**Gamma-adducin (Add3), Mus musculus (entries 1 to 242 of 485)**

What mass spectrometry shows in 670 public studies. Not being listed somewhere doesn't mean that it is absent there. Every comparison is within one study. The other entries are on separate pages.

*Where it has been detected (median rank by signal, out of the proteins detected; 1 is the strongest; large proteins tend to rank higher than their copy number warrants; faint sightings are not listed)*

- circle of Willis [#120 of 4000 (1 study)]
- liver endothelial cells [#150 of 4100 (1 study)]
- MIN6 cells [#330 of 8300 (1 study)]
- liver sinusoidal endothelial cells [#480 of 6500 (1 study)]
- activated CD4+ T cells [#420 of 4600 (2 studies, 300 to 530)]
- peritoneal macrophages [#530 of 6800 (1 study)]
- blood basophils [#390 of 3700 (1 study)]
- bone marrow neutrophils [#430 of 4000 (3 studies, 280 to 770)]
- midbrain [#510 of 5100 (1 study)]
- naive CD4+ T cells [#420 of 3500 (4 studies, 290 to 1000)]
- spleen B cells [#560 of 5900 (2 studies, 490 to 630)]
- peritoneal exudate cells [#510 of 4700 (1 study)]
- suprachiasmatic nucleus [#290 of 1500 (1 study)]
- mixed forebrain culture [#470 of 3300 (1 study)]
- neural retina [#650 of 6200 (2 studies, 610 to 700)]
- sciatic nerve [#650 of 5500 (6 studies, 530 to 1700)]
- corpus callosum [#650 of 5100 (2 studies, 610 to 690)]
- glomerular endothelial cells [#580 of 4000 (1 study)]
- astrocytes [#770 of 6800 (2 studies, 570 to 960)]
- dorsal root ganglion [#830 of 7900 (3 studies, 480 to 920)]
- B cells [#720 of 6000 (3 studies, 540 to 1300)]
- naive CD8+ T cells [#640 of 4700 (2 studies, 460 to 820)]
- monocytic MDSCs [#400 of 1900 (1 study)]
- cortico-hippocampal neurons [#580 of 3800 (1 study)]
- skin fibroblasts [#730 of 5400 (1 study)]
- hippocampus [#630 of 4100 (44 studies, middle half 540 to 810)]
- striatum [#700 of 4900 (10 studies, middle half 610 to 750)]
- induced regulatory T cells [#620 of 3800 (1 study)]
- cerebellum [#600 of 3500 (12 studies, middle half 530 to 760)]
- thalamus [#730 of 5200 (2 studies, 720 to 740)]
- hippocampal neurons [#870 of 7300 (2 studies, 680 to 1100)]
- MH22a cells [#820 of 6300 (1 study)]
- glomeruli [#1000 of 9700 (1 study)]
- hippocampal slice culture [#440 of 1800 (1 study)]
- Purkinje cells [#570 of 2600 (1 study)]
- forebrain [#780 of 4700 (2 studies, 700 to 850)]
- cerebral cortex [#780 of 4500 (15 studies, middle half 670 to 910)]
- cortical astrocytes [#720 of 3900 (2 studies, 590 to 840)]
- brain [#790 of 4400 (43 studies, middle half 620 to 990)]
- olfactory bulb [#850 of 5200 (2 studies, 520 to 1200)]
- colon (Mus musculus with Citrobacter rodentium) [#830 of 4700 (1 study)]
- dentate gyrus [#750 of 3800 (2 studies, 490 to 1000)]
- thoracic aorta [#1100 of 7900 (1 study)]
- spleen T cells [#750 of 3300 (1 study)]
- kidney tubules [#1000 of 6100 (2 studies, 1000 to 1100)]
- embryo head [#1200 of 7400 (1 study)]
- lung [#960 of 5000 (21 studies, middle half 770 to 1100)]
- paw skin [#1100 of 6900 (2 studies, 1100 to 1200)]
- bone marrow monocytes [#880 of 4100 (1 study)]
- retina [#760 of 3100 (15 studies, middle half 620 to 910)]
- lineage-negative bone marrow cells [#880 of 4000 (1 study)]
- trachea [#500 of 1300 (1 study)]
- CD4+ T cells [#1100 of 6100 (9 studies, middle half 910 to 1400)]
- activated B cells [#1200 of 7800 (2 studies, 880 to 1600)]
- pancreatic cancer cells [#1200 of 7100 (1 study)]
- glomerulus [#1000 of 5100 (4 studies, 960 to 1800)]
- T-cell blasts [#910 of 4100 (1 study)]
- activated splenocytes [#1000 of 5000 (1 study)]
- forepaw [#840 of 3500 (1 study)]
- prefrontal cortex [#1100 of 5600 (4 studies, 620 to 1400)]
- colon epithelium (Mus musculus with Citrobacter rodentium) [#1100 of 6300 (1 study)]
- peritoneal mast cells [#990 of 4700 (1 study)]
- cerebral microvessels [#700 of 2300 (1 study)]
- kidney [#1000 of 5100 (26 studies, middle half 840 to 1300)]
- brain endothelial cells [#820 of 3100 (7 studies, 360 to 1200)]
- lung neutrophils [#950 of 4000 (2 studies, 620 to 1300)]
- cornea [#510 of 1100 (1 study)]
- cortex [#870 of 3400 (4 studies, 470 to 1800)]
- CD8+ T cells [#1200 of 6600 (13 studies, middle half 930 to 2100)]
- lung endothelial cells [#460 of 900 (1 study)]
- brainstem [#1100 of 5000 (2 studies, 950 to 1200)]
- spinal cord [#880 of 3300 (5 studies, 510 to 1300)]
- somites [#1300 of 7500 (1 study)]
- ventral tegmental area [#900 of 3200 (1 study)]
- tendon [#860 of 3000 (2 studies, 490 to 1200)]
- visceral adipose tissue [#1300 of 6300 (2 studies, 1000 to 1500)]
- splenic CD4+ T cells [#660 of 1700 (1 study)]
- subcutaneous adipose tissue [#1300 of 6200 (2 studies, 840 to 1700)]
- rod photoreceptors [#520 of 1100 (1 study)]
- ileum [#1000 of 3800 (2 studies, 750 to 1300)]
- spinal cord neural stem cells [#1200 of 5400 (1 study)]
- large intestine [#1400 of 7300 (1 study)]
- frontal cortex [#1200 of 5400 (2 studies, 1100 to 1300)]
- caudate putamen [#640 of 1500 (1 study)]
- subcutaneous white adipose tissue [#1300 of 6100 (3 studies, 1100 to 1400)]
- ventral mesencephalon [#650 of 1500 (1 study)]
- 3T3-L1 adipocytes [#930 of 3000 (1 study)]
- blood progenitor cells [#1600 of 8300 (1 study)]
- aorta [#1200 of 4400 (3 studies, 950 to 1600)]
- hypothalamus [#1100 of 3900 (9 studies, middle half 820 to 1400)]
- medial forebrain bundle [#680 of 1500 (1 study)]
- intestinal organoids [#1200 of 4600 (3 studies, 1100 to 1500)]
- spleen [#1400 of 6300 (12 studies, middle half 1200 to 1500)]
- jejunum [#1300 of 5400 (3 studies, 820 to 2000)]
- intestine [#1600 of 7600 (3 studies, 1500 to 1800)]
- medial prefrontal cortex [#880 of 2400 (1 study)]
- distal colon [#1400 of 6000 (1 study)]
- embryonic cerebral cortex [#1400 of 6200 (2 studies, 660 to 2200)]
- calvaria [#1200 of 4600 (1 study)]
- lung tumor [#1400 of 5500 (1 study)]
- right atrium [#1400 of 5500 (2 studies, 1200 to 1500)]
- cone photoreceptors [#610 of 1100 (1 study)]
- muscle-tendon junction [#1100 of 3400 (1 study)]
- gonadal adipose tissue [#1500 of 6400 (1 study)]
- reticulocytes [#930 of 2500 (1 study)]
- colon enterocytes [#730 of 1500 (1 study)]
- primary neurons [#1800 of 9200 (1 study)]
- stomach [#1700 of 7700 (3 studies, 1600 to 1900)]
- hippocampal CA pyramidal cell layer [#1200 of 3800 (1 study)]
- blood myeloid cells [#1500 of 6000 (1 study)]
- neural stem cells [#1200 of 4000 (3 studies, 840 to 2000)]
- type II pneumocytes [#770 of 1600 (1 study)]
- anterior presomitic mesoderm [#1700 of 7500 (1 study)]
- cecum [#1300 of 4200 (1 study)]
- thymus [#1700 of 7800 (3 studies, 1700 to 2000)]
- back skin [#1200 of 3600 (1 study)]
- nucleus accumbens [#810 of 1700 (4 studies, 640 to 1000)]
- neural progenitor cells [#1300 of 4600 (2 studies, 880 to 1800)]
- marginal zone B cells [#1400 of 4900 (1 study)]
- splenic marginal zone B cells [#1400 of 4900 (1 study)]
- kidney glomerulus [#1900 of 8800 (1 study)]
- small intestine epithelium [#1300 of 4200 (2 studies, 860 to 1700)]
- mIMCD-3 cells [#1400 of 5100 (2 studies, 1000 to 1800)]
- pelvis [#1600 of 6100 (1 study)]
- left atrium [#1500 of 5300 (2 studies, 1300 to 1600)]
- ovary [#1700 of 6900 (2 studies, 1400 to 1900)]
- synovial fluid [#890 of 2000 (1 study)]
- alveolar type 2 cells [#1200 of 3700 (1 study)]
- preMegE bone marrow progenitors [#1300 of 4200 (1 study)]
- femur [#1600 of 6200 (1 study)]
- brown adipose tissue [#1400 of 4700 (8 studies, middle half 1300 to 1600)]
- proximal colon [#1600 of 5900 (1 study)]
- colon absorptive progenitor cells [#840 of 1600 (1 study)]
- diaphragm [#1600 of 6100 (1 study)]
- natural killer cells [#1400 of 4600 (2 studies, 1100 to 1700)]
- NIH-3T3 cells [#1500 of 4900 (7 studies, 470 to 2800)]
- forearm bone [#1700 of 6400 (1 study)]
- cortical GFP-negative cells [#1300 of 3900 (2 studies, 1300 to 1400)]
- bone marrow [#1900 of 7600 (2 studies, 1800 to 2000)]
- hepatoma cells [#2000 of 8600 (1 study)]
- mesangial cells [#1300 of 3500 (1 study)]
- pancreatic epithelial cells [#1600 of 5400 (1 study)]
- cochlea [#780 of 1300 (1 study)]
- leukemia stem cells [#1700 of 6100 (2 studies, 1600 to 1800)]
- head [#1700 of 5800 (1 study)]
- colon [#1300 of 3700 (10 studies, middle half 1200 to 1400)]
- colon crypt stem cells [#880 of 1600 (1 study)]
- kidney cortex [#940 of 1800 (1 study)]
- tail tendon [#1100 of 2300 (1 study)]
- dentate gyrus granule cell layer [#1400 of 3700 (1 study)]
- posterior presomitic mesoderm [#2000 of 7400 (1 study)]
- abscess interface (Mus musculus with Staphylococcus aureus) [#1100 of 2200 (1 study)]
- motor cortex [#1000 of 2100 (1 study)]
- nucleus pulposus [#1500 of 4300 (1 study)]
- soleus muscle [#1600 of 4800 (5 studies, 1100 to 2500)]
- cardiac outflow tract [#1800 of 6200 (1 study)]
- epididymal white adipose tissue [#1700 of 5500 (4 studies, 930 to 2900)]
- small intestine [#1800 of 6000 (2 studies, 1200 to 2400)]
- spermatogonia [#2000 of 7300 (1 study)]
- AML cells [#1800 of 5600 (1 study)]
- cultured hippocampal neurons [#1600 of 4400 (1 study)]
- skin [#1200 of 2600 (4 studies, 850 to 1800)]
- quadriceps muscle [#1300 of 3100 (3 studies, 790 to 2100)]
- preCFU-E bone marrow progenitors [#1600 of 4400 (1 study)]
- aortic root [#1200 of 2400 (1 study)]
- gonadal white adipocytes [#2100 of 7600 (1 study)]
- kidney (Mus musculus with Mouse kidney parvovirus) [#1100 of 2100 (1 study)]
- cecal submucosal edema [#1100 of 2100 (1 study)]
- adipose tissue [#2000 of 6500 (1 study)]
- right ventricle [#1800 of 4900 (3 studies, 1400 to 1900)]
- submandibular gland [#1600 of 3900 (1 study)]
- NSC-34 cells [#2000 of 6300 (1 study)]
- Hoxb8-derived macrophages [#1800 of 5100 (2 studies, 340 to 3300)]
- cytotoxic T cells [#2100 of 6600 (5 studies, 1800 to 2900)]
- intestinal epithelial cells [#2200 of 7300 (1 study)]
- fetal liver HSPCs [#1600 of 3800 (1 study)]
- prostate [#1400 of 3100 (2 studies, 1200 to 1600)]
- cortical neurons [#1800 of 5200 (8 studies, middle half 1400 to 2400)]
- intestinal crypts [#1600 of 3800 (2 studies, 1200 to 1900)]
- cortical thymic epithelial cells [#1400 of 2900 (1 study)]
- kidney abscess (Mus musculus with Staphylococcus aureus) [#1200 of 2100 (1 study)]
- T cells [#1900 of 5100 (4 studies, 630 to 2000)]
- left ventricle [#1800 of 4800 (5 studies, 1500 to 2100)]
- pre-B cells [#1400 of 3000 (2 studies, 950 to 1900)]
- spermatocytes [#2200 of 7000 (1 study)]
- neuroblastoma tumor [#2400 of 8200 (2 studies, 2200 to 2600)]
- bone marrow pro/pre-B cells [#1700 of 4200 (1 study)]
- Ba/F3 cells [#1900 of 5300 (2 studies, 1600 to 2200)]
- skeletal muscle [#1600 of 3700 (10 studies, middle half 1400 to 1900)]
- testis [#2000 of 5500 (8 studies, middle half 1700 to 2400)]
- colon epithelial cells [#1900 of 4700 (5 studies, 1300 to 2100)]
- tibialis anterior muscle [#1500 of 3000 (1 study)]
- MutuDC cells [#2200 of 6400 (1 study)]
- cardiomyocytes [#2100 of 5800 (2 studies, 1900 to 2300)]
- cardiac endothelial cells [#1300 of 2100 (1 study)]
- forebrain excitatory neurons [#1900 of 4700 (1 study)]
- heart left ventricle [#1900 of 4600 (4 studies, 1500 to 2200)]
- superior mesenteric artery [#1400 of 2400 (1 study)]
- spinal cord macrophages [#2600 of 8400 (1 study)]
- γδT17 cells [#2200 of 6100 (1 study)]
- cerebrospinal fluid [#1200 of 1800 (1 study)]
- Hoxb8-derived neutrophils [#1800 of 3900 (1 study)]
- bone marrow-derived macrophages [#2200 of 6100 (7 studies, 660 to 3600)]
- embryo [#2200 of 5700 (1 study)]
- heart [#1900 of 4300 (24 studies, middle half 1500 to 2200)]
- cortical neurons (Mus musculus with West Nile virus) [#2000 of 4800 (1 study)]
- Th2 cells [#2400 of 7200 (2 studies, 2300 to 2600)]
- pericytes [#2100 of 5000 (1 study)]
- activated T cells [#1400 of 2300 (1 study)]
- sublingual gland [#1800 of 3900 (1 study)]
- lymph node fibroblastic reticular cells [#1500 of 2800 (1 study)]
- muscle [#1700 of 3500 (2 studies, 1200 to 2300)]
- MEF cells [#2200 of 5100 (1 study)]
- iKras PDAC cells [#2200 of 5100 (1 study)]
- podocytes [#2200 of 5500 (2 studies, 1400 to 3100)]
- bone marrow inflammatory monocytes [#2500 of 6700 (1 study)]
- TtT/GF cells [#1300 of 2000 (1 study)]
- Y1 cells [#1800 of 3400 (1 study)]
- cortical cultures [#2000 of 4200 (1 study)]
- cortical cultures (Mus musculus with Human alphaherpesvirus 1) [#2000 of 4100 (1 study)]
- Hepa 1-6 cells [#2100 of 4500 (1 study)]
- gastric epithelial cells [#2100 of 4400 (1 study)]
- pancreatic cancer organoids [#2300 of 5100 (1 study)]
- bEnd.3 cells [#2400 of 5300 (2 studies, 2200 to 2600)]
- neocortex [#2400 of 5100 (1 study)]
- hippocampal graft (Homo sapiens with Mus musculus) [#2900 of 7600 (1 study)]
- RAW264.7 cells [#2400 of 5100 (4 studies, 1700 to 2900)]
- mast cells [#2700 of 6600 (1 study)]
- gastrocnemius muscle [#2100 of 3800 (4 studies, 1300 to 2900)]
- pancreas [#2900 of 7400 (2 studies, 2400 to 3400)]
- muscle stem cells [#2600 of 5900 (2 studies, 1100 to 4000)]
- microglia [#2600 of 6000 (9 studies, middle half 1700 to 2600)]
- embryonic fibroblasts [#2700 of 6400 (18 studies, middle half 2300 to 3400)]
- B16-F10 cells [#2900 of 7400 (1 study)]
- liver [#2600 of 5700 (54 studies, middle half 2100 to 3200)]
- cultured microglia [#2900 of 7000 (1 study)]
- Paneth cells [#2300 of 4600 (1 study)]
- hematopoietic progenitor cells [#2800 of 6600 (1 study)]
- embryonic stem cells [#2700 of 5700 (16 studies, middle half 2300 to 3000)]
- liver-recruited macrophages [#2500 of 4600 (1 study)]
- pancreatic islets [#2800 of 5900 (5 studies, 1300 to 3800)]
- fibroblasts [#3000 of 6400 (2 studies, 2600 to 3300)]